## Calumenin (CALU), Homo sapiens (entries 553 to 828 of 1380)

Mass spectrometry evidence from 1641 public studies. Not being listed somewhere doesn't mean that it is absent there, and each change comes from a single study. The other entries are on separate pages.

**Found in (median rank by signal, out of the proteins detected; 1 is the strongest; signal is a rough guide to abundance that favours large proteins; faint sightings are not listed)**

* iris	rank 570 of 2800 (1 study)
* JSQ-3 cells	rank 620 of 3300 (1 study)
* pancreatic stroma	rank 790 of 5300 (1 study)
* sonicate fluid	rank 570 of 2700 (1 study)
* THP-1 cells (Homo sapiens with Mycobacterium marinum)	rank 600 of 3100 (1 study)
* NCI-H929 cells	rank 1000 of 8500 (1 study)
* Caco-2 cells	rank 740 of 4500 (7 studies, 580 to 1100)
* skeletal muscle myotubes	rank 640 of 3400 (2 studies, 420 to 860)
* pancreas	rank 660 of 3600 (6 studies, 250 to 1200)
* prostate	rank 550 of 2500 (5 studies, 260 to 1100)
* saliva	rank 310 of 790 (9 studies, middle half 260 to 450)
* MV4-11 cells	rank 910 of 6700 (5 studies, 720 to 2800)
* HFE145 cells	rank 540 of 2400 (1 study)
* lymph node	rank 500 of 2000 (1 study)
* Purkinje cells	rank 650 of 3400 (1 study)
* SW480 and SW620 cells	rank 680 of 3700 (1 study)
* T24 cells	rank 750 of 4400 (4 studies, 290 to 2300)
* H1944 cells	rank 590 of 2700 (1 study)
* A431 cells	rank 890 of 6200 (4 studies, 550 to 1400)
* MM6 cells	rank 880 of 5900 (1 study)
* blastocyst	rank 860 of 5800 (1 study)
* mature scar	rank 430 of 1400 (1 study)
* metastatic tumor	rank 520 of 2100 (1 study)
* TEX cells	rank 940 of 6800 (1 study)
* left atrium	rank 830 of 5300 (1 study)
* dermal interstitial fluid	rank 410 of 1300 (1 study)
* AMO-1 cells	rank 730 of 3900 (2 studies, 220 to 1200)
* frontal lobe	rank 630 of 3000 (1 study)
* chorionic villi	rank 450 of 1500 (1 study)
* NIH:OVCAR-3 cells	rank 810 of 4900 (1 study)
* occipital artery	rank 750 of 4200 (1 study)
* A549 cells (Homo sapiens with Influenza B virus)	rank 850 of 5300 (1 study)
* colon	rank 770 of 4400 (7 studies, 190 to 1400)
* midbrain organoids	rank 770 of 4400 (2 studies, 610 to 930)
* mobilized peripheral blood CD34+ cells	rank 1100 of 8300 (1 study)
* U1 cells (Homo sapiens with Human immunodeficiency virus 1)	rank 950 of 6400 (1 study)
* SW1710 cells	rank 600 of 2500 (1 study)
* Jurkat cells	rank 890 of 5600 (19 studies, middle half 710 to 1100)
* induced neurons	rank 970 of 6700 (4 studies, 410 to 1900)
* hTERT-BJ-5ta fibroblasts	rank 570 of 2300 (1 study)
* HEL cells	rank 880 of 5500 (1 study)
* medulloblastoma tumor	rank 1100 of 8300 (1 study)
* PL-21 cells	rank 900 of 5700 (1 study)
* SK-N-BE(2) cells	rank 970 of 6600 (2 studies, 590 to 1300)
* ML-2 cells	rank 910 of 5800 (1 study)
* ocular surface	rank 480 of 1600 (1 study)
* ovary	rank 720 of 3600 (2 studies, 430 to 1000)
* MEG-01 cells	rank 1000 of 7300 (2 studies, 970 to 1100)
* subcutaneous adipose tissue	rank 670 of 3100 (4 studies, 310 to 890)
* RMG-1 cells	rank 620 of 2500 (1 study)
* dorsolateral prefrontal cortex	rank 650 of 2800 (1 study)
* ovarian clear cell carcinoma cells	rank 960 of 6100 (1 study)
* SQ20B cells	rank 700 of 3200 (1 study)
* THP-1 cells	rank 820 of 4400 (20 studies, middle half 610 to 1300)
* red blood cells	rank 290 of 550 (1 study)
* femoral artery	rank 750 of 3600 (1 study)
* amniotic fluid cells	rank 520 of 1800 (3 studies, 160 to 520)
* temporal artery	rank 810 of 4200 (1 study)
* UM-UC-3 cells	rank 810 of 4100 (2 studies, 450 to 1200)
* leukemic stem/progenitor cells	rank 1100 of 7800 (1 study)
* urothelial cells	rank 1100 of 7500 (1 study)
* blood serum	rank 460 of 1300 (1 study)
* ileum	rank 770 of 3500 (1 study)
* OCI cells	rank 690 of 2900 (1 study)
* PEER cells	rank 750 of 3400 (1 study)
* ACH-3P cells	rank 660 of 2600 (1 study)
* honeycomb cyst airway	rank 770 of 3500 (1 study)
* spleen	rank 740 of 3200 (1 study)
* glomeruli	rank 810 of 3800 (2 studies, 760 to 850)
* SCC13 cells	rank 860 of 4400 (1 study)
* embryoid bodies	rank 1100 of 7200 (1 study)
* paraganglioma	rank 770 of 3500 (1 study)
* HEL92.1.7 cells	rank 1000 of 5800 (1 study)
* nasal secretions	rank 490 of 1400 (1 study)
* urothelial cells (Homo sapiens with BK polyomavirus)	rank 1100 of 7500 (1 study)
* diffuse intrinsic pontine glioma cells	rank 760 of 3300 (1 study)
* gingival crevicular fluid (Homo sapiens with microbial community)	rank 650 of 2500 (1 study)
* liver spheroids	rank 1000 of 5900 (1 study)
* lung	rank 730 of 3100 (11 studies, middle half 410 to 1200)
* exocrine pancreas parenchyma	rank 1000 of 5900 (1 study)
* synovial membrane	rank 1100 of 7000 (1 study)
* CHLA-266 cells	rank 700 of 2700 (1 study)
* ALL-SIL cells	rank 760 of 3300 (1 study)
* HepaRG cells	rank 630 of 2200 (3 studies, 600 to 980)
* WaGa cells (Homo sapiens with Merkel cell polyomavirus)	rank 860 of 4200 (1 study)
* T-ALL cells	rank 930 of 4800 (2 studies, 120 to 1700)
* KARPAS-45 cells	rank 780 of 3400 (1 study)
* mammary xenograft tumor (Homo sapiens with Mus musculus)	rank 1200 of 8100 (1 study)
* SD-1 cells	rank 1000 of 5700 (1 study)
* HD-MB03 cells	rank 890 of 4300 (2 studies, 360 to 1400)
* KM12 cells	rank 1000 of 5500 (2 studies, 740 to 1300)
* mural thrombus	rank 570 of 1700 (1 study)
* breast milk	rank 300 of 460 (1 study)
* skin	rank 810 of 3400 (9 studies, middle half 350 to 850)
* LOUCY cells	rank 840 of 3600 (1 study)
* anterior lens capsule	rank 1000 of 5500 (1 study)
* BPH1 cells	rank 560 of 1600 (1 study)
* pancreatic islets	rank 970 of 4700 (3 studies, 290 to 1500)
* premotor cortex	rank 870 of 3700 (1 study)
* nasal mucosa	rank 700 of 2400 (2 studies, 360 to 1000)
* HL-60 cells	rank 880 of 3800 (5 studies, 550 to 1500)
* NCI-H292 cells	rank 650 of 2000 (1 study)
* A431/CCKBR cells	rank 860 of 3500 (1 study)
* sputum	rank 640 of 1900 (2 studies, 560 to 720)
* heart	rank 760 of 2800 (5 studies, 240 to 1000)
* CCRF-CEM cells	rank 880 of 3600 (1 study)
* MDA-MB-231-LM2 cells	rank 1100 of 5600 (1 study)
* OE19 cells	rank 830 of 3200 (1 study)
* B-ALL cells	rank 630 of 1800 (1 study)
* SKM-1 cells	rank 1100 of 6000 (1 study)
* iPSC-derived neural stem cells	rank 570 of 1500 (1 study)
* ovarian carcinoma	rank 980 of 4400 (1 study)
* KM12C cells	rank 1200 of 6800 (1 study)
* carotid artery	rank 700 of 2200 (1 study)
* thrombus	rank 720 of 2300 (1 study)
* intrahepatic cholangiocarcinoma cell lines	rank 780 of 2700 (1 study)
* EOL-1 cells	rank 1200 of 5900 (1 study)
* SEM cells	rank 1400 of 8100 (1 study)
* LNCaP cells	rank 1100 of 5000 (8 studies, middle half 750 to 1700)
* heart left ventricle	rank 840 of 3100 (5 studies, 680 to 990)
* LS174T cells	rank 1000 of 4700 (2 studies, 970 to 1100)
* THP-1 cells (Homo sapiens with Semliki Forest virus)	rank 1100 of 4900 (1 study)
* HSB-2 cells	rank 880 of 3300 (1 study)
* HaCaT cells	rank 760 of 2500 (9 studies, middle half 710 to 870)
* HCC38 cells	rank 470 of 960 (1 study)
* epithelium overlying fibroblastic foci	rank 770 of 2500 (1 study)
* colon mucosa	rank 940 of 3700 (4 studies, 750 to 1300)
* podocytes	rank 800 of 2700 (2 studies, 290 to 1300)
* intestinal organoid monolayers (Homo sapiens with microbial community)	rank 1200 of 6300 (1 study)
* cerebral cortex	rank 1200 of 5500 (4 studies, 990 to 1400)
* prostate tumor xenograft	rank 610 of 1500 (1 study)
* SUIT-2.028 cells	rank 660 of 1700 (1 study)
* C1R cells	rank 740 of 2200 (1 study)
* skeletal muscle	rank 720 of 2100 (17 studies, middle half 580 to 810)
* UPMD2 cells	rank 890 of 3200 (1 study)
* epidermis	rank 760 of 2300 (3 studies, 560 to 1500)
* SW1463 cells	rank 1500 of 8600 (1 study)
* pancreatic neuroendocrine neoplasm	rank 1300 of 7000 (1 study)
* colon submucosa/wall	rank 880 of 3000 (1 study)
* colorectal adenoma	rank 1200 of 5200 (2 studies, 700 to 1600)
* oocytes	rank 700 of 1900 (1 study)
* liver	rank 1100 of 4700 (20 studies, middle half 820 to 1600)
* dentate gyrus	rank 1100 of 4900 (1 study)
* BT12 cells	rank 800 of 2400 (1 study)
* jejunal enteroids	rank 1400 of 6700 (1 study)
* KM12L4a cells	rank 1200 of 5600 (1 study)
* A673 cells	rank 1300 of 5900 (2 studies, 1200 to 1300)
* iPSC-derived neural stem cells (Homo sapiens with Zika virus)	rank 640 of 1500 (1 study)
* P12-ICHIKAWA cells	rank 960 of 3300 (1 study)
* pancreatic β-like cell spheroids	rank 810 of 2400 (1 study)
* KG-1a cells	rank 1300 of 6000 (1 study)
* MOLM-13 cells	rank 1300 of 5800 (3 studies, 660 to 1500)
* skull	rank 1100 of 4200 (2 studies, 790 to 1400)
* MOLT-16 cells	rank 980 of 3400 (1 study)
* SNU-475 cells	rank 550 of 1000 (1 study)
* meningioma	rank 680 of 1600 (2 studies, 570 to 800)
* ascending colon	rank 810 of 2300 (1 study)
* UMRC-2 cells	rank 840 of 2400 (1 study)
* iPSC-derived neural stem cells (Homo sapiens with Dengue virus)	rank 660 of 1500 (1 study)
* OCI-AML5 cells	rank 1300 of 5900 (1 study)
* epiretinal membrane	rank 590 of 1200 (1 study)
* HEK293A cells	rank 1100 of 4400 (1 study)
* Burkitt lymphoma tumor	rank 1200 of 4900 (1 study)
* HMEC-1 cells	rank 1000 of 3300 (1 study)
* myocardium	rank 920 of 2800 (1 study)
* pelvis	rank 1300 of 5400 (1 study)
* hepatocytes	rank 1000 of 3500 (7 studies, 860 to 1500)
* SCaBER cells	rank 1300 of 5400 (1 study)
* hepatocyte spheroids	rank 1000 of 3200 (3 studies, 920 to 1400)
* kidney tubulointerstitium	rank 1500 of 6800 (1 study)
* peripheral blood leukocytes	rank 1100 of 4100 (1 study)
* pancreatic ductal adenocarcinoma cells	rank 680 of 1400 (1 study)
* SiHa cells	rank 680 of 1400 (1 study)
* lung alveoli	rank 750 of 1700 (1 study)
* H9 embryonic stem cells	rank 1200 of 4600 (1 study)
* distal colon	rank 730 of 1600 (1 study)
* HPB-ALL cells	rank 1100 of 3200 (1 study)
* vertebra	rank 1400 of 5700 (1 study)
* tumor	rank 1500 of 6200 (1 study)
* cerebrospinal fluid	rank 630 of 1100 (2 studies, 450 to 800)
* kidney	rank 1100 of 3100 (8 studies, middle half 950 to 1200)
* MKN cells	rank 910 of 2200 (1 study)
* esophagus	rank 1100 of 3400 (5 studies, 730 to 1400)
* prefrontal cortex	rank 1400 of 5000 (2 studies, 800 to 2000)
* Huh1 cells	rank 1500 of 5900 (2 studies, 1200 to 1800)
* AML cells	rank 1500 of 5800 (4 studies, 1200 to 2200)
* peripheral blood mononuclear cells	rank 1500 of 5900 (5 studies, 520 to 3600)
* olfactory mucosa	rank 1100 of 3300 (1 study)
* sweat	rank 600 of 920 (2 studies, 580 to 620)
* hippocampus	rank 1300 of 4100 (4 studies, 700 to 1800)
* CD34+ bone marrow cells	rank 1300 of 4100 (1 study)
* OKF6/TERT1 cells	rank 1300 of 4100 (1 study)
* thyroid	rank 880 of 1900 (1 study)
* tumor interstitial fluid	rank 960 of 2200 (1 study)
* SUP-T1 cells	rank 1100 of 2700 (2 studies, 940 to 1200)
* MDA-MB-435 cells	rank 920 of 2000 (1 study)
* lung airway cells	rank 790 of 1500 (1 study)
* dermis	rank 870 of 1800 (2 studies, 550 to 1200)
* OCI-AML2 cells	rank 1600 of 6100 (1 study)
* PSN1 cells	rank 1900 of 8900 (1 study)
* CA1 region of hippocampus	rank 1500 of 5300 (1 study)
* CD4+ T cells	rank 1800 of 7700 (2 studies, 1800 to 1900)
* trigeminal ganglion	rank 1000 of 2300 (1 study)
* substantia nigra	rank 1500 of 5000 (2 studies, 970 to 2000)
* T cells	rank 1300 of 3700 (5 studies, 1100 to 1900)
* SeAx cells	rank 1200 of 3500 (1 study)
* tonsil	rank 1500 of 5000 (1 study)
* teratoma	rank 1200 of 3400 (1 study)
* RT-112 cells	rank 1100 of 2600 (2 studies)
* primary hepatocytes	rank 1600 of 5400 (2 studies, 1200 to 2000)
* uterine fluid	rank 1100 of 2400 (1 study)
* nasal epithelium ALI culture (Homo sapiens with Severe acute respiratory syndrome coronavirus 2)	rank 1400 of 4300 (1 study)
* MOLT-4 cells	rank 1600 of 5600 (2 studies, 690 to 2500)
* LNCaP-abl cells	rank 950 of 1900 (1 study)
* CD34+ hematopoietic stem/progenitor cells	rank 1800 of 7000 (1 study)
* THP-1 macrophages (Homo sapiens with Vaccinia virus)	rank 1900 of 7200 (1 study)
* nasal epithelium ALI culture	rank 1500 of 4300 (1 study)
* liver microtissues	rank 810 of 1300 (1 study)
* decidua	rank 970 of 1900 (1 study)
* macrophages	rank 1300 of 3600 (2 studies, 260 to 2400)
* brain	rank 1500 of 4500 (4 studies, 1200 to 1900)
* gingiva	rank 850 of 1400 (1 study)
* skin organoid epidermis	rank 1900 of 7100 (1 study)
* glomerulus	rank 980 of 1800 (4 studies, 760 to 2400)
* CD8+ CAR-T cells	rank 1800 of 6400 (1 study)
* SIG-M5 cells	rank 1800 of 5800 (1 study)
* 3D intestinal model (Homo sapiens with Entamoeba histolytica)	rank 810 of 1200 (1 study)
* perirhinal cortex	rank 1600 of 4900 (1 study)
* thymus	rank 1300 of 3100 (1 study)
* urine	rank 1100 of 2100 (4 studies, 880 to 1800)
* ChiPS4 cells	rank 1400 of 3900 (1 study)
* colon goblet cells	rank 1900 of 6800 (1 study)
* transplanted colon organoids	rank 1600 of 4700 (1 study)
* low-density neutrophils	rank 1400 of 3200 (1 study)
* right atrial appendage	rank 1500 of 3900 (1 study)
* monocyte-derived dendritic cells	rank 1100 of 2100 (1 study)
* colon organoids	rank 1400 of 3300 (3 studies, 690 to 2200)
* small airway	rank 1200 of 2600 (1 study)
* peripheral blood leukemia cells	rank 1800 of 5600 (3 studies, 1700 to 1900)
* proximal colon	rank 960 of 1600 (1 study)
* AML blasts	rank 1900 of 5800 (2 studies, 1600 to 2100)
* peripheral blood AML blasts	rank 1900 of 5500 (1 study)
* sperm	rank 1800 of 5000 (4 studies, 820 to 2400)
* CD8+ T cells	rank 1200 of 2100 (3 studies, 540 to 1400)
* LS1034 cells	rank 2300 of 7900 (1 study)
* B cells	rank 1400 of 2900 (3 studies, 1200 to 2800)
* alveoli	rank 980 of 1400 (1 study)
* frontal cortex	rank 1600 of 3700 (5 studies, 1000 to 2500)
* duodenum	rank 1000 of 1500 (1 study)
* stratum corneum	rank 1600 of 3500 (1 study)
* craniopharyngioma	rank 1600 of 3600 (1 study)
* vertebra bone marrow	rank 2000 of 5400 (1 study)
* PC-3 and PC-3M cells	rank 1400 of 2600 (1 study)
* CHME3 cells	rank 1600 of 3800 (1 study)
* esophageal epithelium	rank 1300 of 2500 (1 study)
* JeKo-1 cells	rank 2000 of 5500 (1 study)
* VM-Cub-1 cells	rank 1300 of 2400 (1 study)
* 92-1 cells	rank 1500 of 2900 (1 study)
* umbilical cord blood	rank 1300 of 2200 (1 study)
* activated CD4+ T cells	rank 1600 of 3400 (1 study)
* middle temporal gyrus	rank 1600 of 3200 (1 study)
* anus	rank 1400 of 2600 (1 study)
* ventricular zone	rank 1400 of 2600 (1 study)
* jejunal mucosa	rank 2300 of 6400 (1 study)
* bone marrow leukemic blasts	rank 1300 of 2200 (1 study)
* naive B cells	rank 1600 of 3300 (2 studies, 1100 to 2100)
* sensorimotor cortex	rank 1600 of 3200 (1 study)
* white matter	rank 2100 of 5200 (2 studies, 1000 to 3100)
* MKN45 cells	rank 1400 of 2400 (1 study)
* bone marrow reticulocytes	rank 1200 of 1700 (1 study)
* skull bone marrow	rank 1900 of 4300 (1 study)
* blood	rank 1700 of 3400 (1 study)
* trophectoderm-like cells	rank 2700 of 8600 (1 study)
* CD4+CCR6+ T cells	rank 2100 of 5000 (1 study)
* NUGC-4 cells	rank 1400 of 2300 (1 study)
* left atrial appendage	rank 1400 of 2200 (1 study)